== Serine/threonine-protein phosphatase 2A 56 kDa regulatory subunit epsilon isoform (PPP2R5E), Homo sapiens [Q16537] (entries 1 to 221 of 663) ==

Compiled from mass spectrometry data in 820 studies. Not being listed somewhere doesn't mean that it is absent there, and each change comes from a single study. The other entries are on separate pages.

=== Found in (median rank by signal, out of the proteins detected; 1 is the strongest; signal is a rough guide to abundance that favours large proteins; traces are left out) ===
subplate  rank 300 of 830 (1 study)
cerebellar white matter  rank 360 of 890 (1 study)
striatum  rank 350 of 840 (1 study)
dorsal subventricular zone  rank 350 of 770 (1 study)
telencephalic organoids  rank 1000 of 5900 (1 study)
hippocampal graft (Homo sapiens with Mus musculus)  rank 1200 of 7600 (1 study)
epithelium overlying fibroblastic foci  rank 720 of 2500 (1 study)
lateral ganglionic eminence  rank 400 of 770 (1 study)
neural stem cells  rank 1300 of 8400 (2 studies, 1100 to 1600)
temporal cortex  rank 1000 of 4800 (2 studies, 740 to 1300)
frontal cortex  rank 970 of 3900 (4 studies, 480 to 1600)
muscle-tendon tissue  rank 860 of 3000 (1 study)
MCF7 and T47D cells  rank 1400 of 7400 (1 study)
medial ganglionic eminence  rank 440 of 760 (1 study)
NLF cells  rank 970 of 3600 (1 study)
NBL-S cells  rank 1000 of 3900 (1 study)
UPMM3 cells  rank 990 of 3200 (1 study)
iPSC-derived neurons  rank 1400 of 6800 (6 studies, 910 to 2000)
iPSC-derived dopaminergic neurons  rank 1600 of 8800 (1 study)
cerebellar cortex  rank 490 of 790 (1 study)
cultured adipocytes  rank 1400 of 6000 (1 study)
mammary epithelial and breast cancer cell lines  rank 1200 of 4300 (1 study)
EA.hy926 cells  rank 1700 of 7900 (2 studies, 1100 to 2300)
prefrontal cortex  rank 1400 of 5100 (2 studies, 980 to 1700)
iPSC-derived cortical neurons  rank 1400 of 5500 (2 studies, 850 to 2000)
neurons  rank 1500 of 5800 (1 study)
double-positive cells  rank 1500 of 5800 (1 study)
SK-N-BE(2) cells  rank 1600 of 6600 (2 studies, 1400 to 1800)
trophectoderm-like cells  rank 1800 of 8600 (1 study)
OE33 cells  rank 1500 of 5500 (1 study)
92-1 cells  rank 1100 of 2900 (1 study)
cortical organoids  rank 1400 of 4900 (4 studies, 1200 to 1800)
UPMM2 cells  rank 1100 of 3000 (1 study)
MRC-5 cells (Homo sapiens with Simian adenovirus Y25 with Severe acute respiratory syndrome coronavirus 2)  rank 1600 of 5900 (1 study)
1321N1 cells  rank 2100 of 11000 (1 study)
PC-3 cells  rank 1600 of 6400 (9 studies, middle half 1600 to 1900)
COR-L24 cells  rank 1900 of 8500 (1 study)
SH-SY5Y cells  rank 1700 of 7100 (15 studies, middle half 1400 to 2100)
Panc 10.05 cells  rank 1500 of 5500 (1 study)
GSC456 glioblastoma stem cells  rank 1800 of 7000 (1 study)
iPSC-derived astrocytes (Homo sapiens with JC polyomavirus)  rank 1800 of 7600 (1 study)
organotypic epidermis  rank 1700 of 6700 (1 study)
H441 cells  rank 1900 of 7700 (2 studies)
brain  rank 1500 of 4900 (4 studies, 1000 to 2200)
cerebral cortex  rank 1500 of 4600 (6 studies, 270 to 2600)
A549 cells (Homo sapiens with Influenza B virus)  rank 1600 of 5300 (1 study)
lymphoma cell lines  rank 2100 of 9100 (1 study)
cerebral organoids  rank 1800 of 6500 (6 studies, 1500 to 4000)
midbrain organoids  rank 1400 of 4400 (2 studies, 1100 to 1800)
liver sinusoidal endothelial cells  rank 1800 of 6800 (1 study)
middle temporal gyrus  rank 1300 of 3200 (1 study)
KM12SM cells  rank 1800 of 6700 (1 study)
hESC-derived organoids  rank 1900 of 7200 (1 study)
temporal lobe  rank 1400 of 3800 (1 study)
MOLT-4 cells  rank 1700 of 6100 (1 study)
perirhinal cortex  rank 1600 of 4900 (1 study)
premotor cortex  rank 1400 of 3700 (1 study)
NB1 cells  rank 2100 of 8300 (2 studies, 1900 to 2200)
hippocampus  rank 1500 of 4100 (4 studies, 1100 to 1700)
cultured cancer cells  rank 2100 of 8300 (1 study)
induced neurons  rank 1800 of 5900 (5 studies, 1500 to 3400)
U-87 MG cells  rank 2000 of 7400 (3 studies, 1100 to 2200)
SCC13 cells  rank 1500 of 4400 (1 study)
A549 cells (Homo sapiens with Simian adenovirus Y25 with Severe acute respiratory syndrome coronavirus 2)  rank 1900 of 6400 (1 study)
NCI-H660 cells  rank 2300 of 9500 (1 study)
U2OS cells  rank 1800 of 5900 (16 studies, middle half 1500 to 2200)
iPSC-derived midbrain dopaminergic neurons  rank 1900 of 6800 (2 studies, 1500 to 2400)
frontal lobe  rank 1300 of 3000 (1 study)
white matter  rank 1600 of 4700 (2 studies, 1500 to 1700)
OECM-1 cells  rank 1900 of 6700 (1 study)
induced pluripotent stem cells  rank 2100 of 7700 (15 studies, middle half 1600 to 2600)
BE(2)-C cells  rank 1800 of 5400 (2 studies, 1300 to 2200)
sensorimotor cortex  rank 1400 of 3200 (1 study)
medulloblastoma  rank 2100 of 7700 (2 studies, 1900 to 2300)
MCF7-TR cells  rank 1400 of 3100 (1 study)
SK-N-BE(2) cells (Homo sapiens with Human alphaherpesvirus 3)  rank 1800 of 5600 (1 study)
bone marrow stromal stem cells  rank 1500 of 3700 (1 study)
placenta barrier model  rank 2100 of 7000 (1 study)
iPSC-derived astrocytes  rank 2000 of 6800 (4 studies, 270 to 2600)
ovarian clear cell carcinoma cells  rank 1900 of 6100 (1 study)
neural progenitor cells  rank 2000 of 6500 (4 studies, 1500 to 2500)
SNU-387 cells  rank 2000 of 6300 (2 studies, 970 to 3000)
oral squamous cell carcinoma  rank 1700 of 4600 (1 study)
epithelial cells  rank 1300 of 2900 (1 study)
IMR-90 cells  rank 2200 of 7500 (1 study)
cortical plate  rank 1300 of 2600 (1 study)
A549-hACE2 cells  rank 2100 of 6700 (1 study)
breast tumor  rank 1500 of 3700 (4 studies, 880 to 4100)
cerebellum  rank 1600 of 3700 (5 studies, 1300 to 2300)
A549-hACE2 cells (Homo sapiens with Severe acute respiratory syndrome coronavirus 2)  rank 2100 of 6700 (1 study)
H1299 cells  rank 2200 of 7300 (3 studies, 1200 to 2500)
cholangiocytes  rank 2200 of 7500 (1 study)
entorhinal cortex  rank 1800 of 4800 (1 study)
KM12L4a cells  rank 1900 of 5600 (1 study)
TT cells  rank 2300 of 8100 (1 study)
MFM223 and MDA-MB-231 cells  rank 2100 of 6900 (1 study)
NT2-D1 cells  rank 1800 of 4800 (1 study)
CA1 region of hippocampus  rank 1900 of 5300 (1 study)
prostate cancer organoids  rank 2200 of 7100 (1 study)
LS180 cells  rank 2700 of 11000 (1 study)
medulloblastoma tumor  rank 2400 of 8300 (1 study)
KM12C cells  rank 2200 of 6800 (1 study)
pluripotent stem cell-derived neurons  rank 1700 of 4100 (1 study)
SW1463 cells  rank 2500 of 8600 (1 study)
mature monocyte-derived dendritic cells (Homo sapiens with human herpesvirus 1)  rank 1600 of 3800 (1 study)
NCI-H1975 cells  rank 2000 of 5500 (2 studies, 1600 to 2400)
glioblastoma cells  rank 2200 of 6800 (4 studies, 1700 to 4100)
cortical neurons  rank 1200 of 2200 (1 study)
parietal cortex  rank 1600 of 3700 (1 study)
A375R cells  rank 2000 of 5600 (1 study)
hepatic stellate cells  rank 2200 of 6400 (1 study)
BT-474 cells  rank 2100 of 5800 (4 studies, 1900 to 2800)
MEL202 R625G-DEG cells  rank 2400 of 7900 (1 study)
A549 cells (Homo sapiens with Human adenovirus C serotype 5)  rank 2000 of 5600 (1 study)
blood outgrowth endothelial cells  rank 2500 of 8300 (1 study)
A673 cells  rank 2100 of 5900 (2 studies, 1800 to 2300)
SW480 and SW620 cells  rank 1700 of 3700 (1 study)
Ishikawa cells  rank 2000 of 5400 (2 studies, 1800 to 2200)
MNT-1 cells  rank 2100 of 5800 (2 studies, 1700 to 2400)
dentate gyrus  rank 1900 of 4900 (1 study)
H4 neuroglioma cells  rank 1600 of 3500 (1 study)
iPSC-derived neuronal cells  rank 2400 of 7600 (1 study)
MDA-MB-468 cells  rank 2300 of 6700 (3 studies, 2100 to 3800)
WM239A cells  rank 2300 of 7200 (1 study)
iPSC-derived cardiac cells  rank 2300 of 6800 (1 study)
liver endothelial cells  rank 2600 of 8400 (1 study)
SW1990 cells  rank 2400 of 7000 (1 study)
lentoid bodies  rank 2600 of 8700 (1 study)
SK-MEL-28 cells  rank 2900 of 11000 (1 study)
HFF-1 cells  rank 2400 of 7200 (2 studies, 2200 to 2600)
T47D cells  rank 2000 of 4800 (7 studies, 320 to 2400)
DU145 cells  rank 2200 of 6200 (2 studies, 2200 to 2300)
OCI-Ly1 cells  rank 2500 of 7900 (1 study)
143B cells  rank 1900 of 4500 (1 study)
thoracic aorta  rank 2300 of 6800 (1 study)
BJ-5ta cells  rank 2300 of 6400 (1 study)
mesenchymal stem cells  rank 2400 of 6900 (2 studies, 1900 to 2800)
SNU-C5 cells (Homo sapiens with Escherichia coli)  rank 2700 of 9100 (1 study)
olfactory bulb  rank 1700 of 3300 (1 study)
N/TERT-1 keratinocytes  rank 2400 of 6900 (1 study)
A1847 cells  rank 1900 of 4400 (1 study)
cardiac endothelial cells  rank 2600 of 8400 (1 study)
embryonic stem cells  rank 2400 of 7200 (5 studies, 1700 to 3500)
endothelial colony forming cells  rank 2600 of 8300 (1 study)
dorsolateral prefrontal cortex  rank 1500 of 2800 (1 study)
MRC-5 cells  rank 2000 of 4700 (2 studies, 1500 to 2400)
retinal pigment epithelium  rank 2400 of 7100 (1 study)
H9 embryonic stem cells  rank 2000 of 4600 (1 study)
A549 cells (Homo sapiens with Influenza A virus)  rank 2500 of 7100 (4 studies, 1800 to 3800)
hTERT RPE-1 cells  rank 2600 of 7800 (2 studies, 2000 to 3200)
MCF-7 cells  rank 2000 of 4800 (28 studies, middle half 1600 to 2300)
MCF10A cells  rank 2500 of 7200 (5 studies, 2200 to 3000)
SNU-C5 cells  rank 2600 of 8000 (1 study)
glioma stem cells  rank 2500 of 7000 (3 studies, 2000 to 2500)
HUVEC-CS cells  rank 2300 of 5900 (1 study)
cervical squamous cell carcinoma cells  rank 2400 of 6300 (1 study)
Merkel cell carcinoma xenograft tumor (Homo sapiens with Mus musculus)  rank 3100 of 11000 (1 study)
MDA-MB-231-LM2 cells  rank 2200 of 5600 (1 study)
kidney endothelial cells  rank 2700 of 8500 (1 study)
VCaP cells  rank 2400 of 6300 (2 studies, 2000 to 2700)
fibroblasts (Homo sapiens with Murine respirovirus)  rank 2600 of 7300 (1 study)
iPSC-derived neural cells  rank 2700 of 8300 (1 study)
UPMD2 cells  rank 1700 of 3200 (1 study)
A549 cells  rank 2500 of 6700 (22 studies, middle half 2000 to 2900)
NCI-H1568 cells  rank 2500 of 7200 (1 study)
BT-20 cells  rank 2300 of 6000 (2 studies, 1900 to 2700)
aortic endothelial cells  rank 2800 of 8600 (1 study)
BT-549 cells  rank 2500 of 7000 (3 studies, 1900 to 2800)
neuroepithelial stem cells  rank 1700 of 3200 (1 study)
OMM2.5 cells  rank 1700 of 3400 (1 study)
bladder cancer cell lines  rank 2100 of 4900 (1 study)
HD-MB03 cells  rank 2000 of 4300 (2 studies, 1200 to 2800)
trophectoderm stem cells  rank 1700 of 3000 (1 study)
SCaBER cells  rank 2200 of 5400 (1 study)
brain endothelial cells  rank 2800 of 8500 (1 study)
HAP1 cells  rank 2600 of 7100 (11 studies, middle half 2200 to 3100)
H1792 cells  rank 1600 of 2900 (1 study)
lung endothelial cells  rank 2800 of 8500 (1 study)
DAOY cells  rank 2400 of 5900 (2 studies, 1700 to 3000)
SK-BR-3 cells  rank 2000 of 4400 (2 studies, 1700 to 2400)
SKOV3-IP1 cells  rank 2400 of 6300 (1 study)
NCI-H2030 cells  rank 2300 of 5600 (2 studies, 2000 to 2600)
ABC-1 cells  rank 1800 of 3300 (1 study)
paraganglioma  rank 1800 of 3500 (1 study)
JeKo-1 cells  rank 2300 of 5500 (1 study)
UM-UC-3 cells  rank 2000 of 4100 (2 studies, 890 to 3100)
skeletal muscle  rank 2100 of 4400 (2 studies, 1900 to 2300)
iPSC-derived midbrain progenitor cells  rank 2500 of 6700 (1 study)
occipital cortex  rank 1900 of 3800 (1 study)
pancreatic stellate cells  rank 2000 of 4200 (1 study)
colon goblet cells  rank 2600 of 6800 (1 study)
microglia  rank 2700 of 7200 (1 study)
left atrial appendage  rank 1500 of 2200 (1 study)
22Rv1 cells  rank 2300 of 5600 (6 studies, 1800 to 3100)
tumor interstitial fluid  rank 1500 of 2200 (1 study)
KYSE-270 cells  rank 2900 of 8300 (1 study)
AGS cells  rank 2300 of 5300 (3 studies, 2100 to 2400)
induced hepatocytes  rank 2400 of 5900 (1 study)
TIG-3 cells  rank 2600 of 6700 (1 study)
HEK293A cells  rank 2100 of 4400 (1 study)
DLD-1 cells  rank 2600 of 6600 (5 studies, 2100 to 3500)
skin fibroblasts  rank 2100 of 4400 (7 studies, 1500 to 2700)
heart left ventricle  rank 2600 of 6800 (2 studies, 2100 to 3200)
T24 cells  rank 2800 of 7700 (2 studies, 2200 to 3400)
brainstem  rank 2000 of 4000 (1 study)
SK-N-BE(2)-C cells  rank 2200 of 4700 (1 study)
SiHa cells (Homo sapiens with Human papillomavirus type 16)  rank 2000 of 3900 (1 study)
cancer-associated fibroblasts  rank 2600 of 6700 (2 studies, 2200 to 3100)
Jurkat cells  rank 2700 of 6800 (11 studies, middle half 2400 to 3000)
brain organoids (Homo sapiens with Oropouche virus)  rank 2300 of 5200 (1 study)
intestinal epithelial cell monolayers  rank 2400 of 5500 (1 study)
GAMG cells  rank 2700 of 7000 (2 studies)
AC16 cells  rank 2600 of 6500 (2 studies, 1900 to 3300)
IMR-32 cells  rank 1800 of 3200 (1 study)
tumor pericytes  rank 2400 of 5600 (1 study)
head and neck squamous cell carcinoma tumor  rank 3100 of 9200 (1 study)
BLM cells  rank 2900 of 7700 (1 study)
MelJuSo cells  rank 2700 of 6700 (1 study)
HaCaT cells  rank 2700 of 7100 (4 studies, 2400 to 3000)
dermal fibroblasts  rank 2500 of 5800 (6 studies, 1100 to 3200)
fibroblasts  rank 2700 of 6800 (5 studies, 2300 to 3700)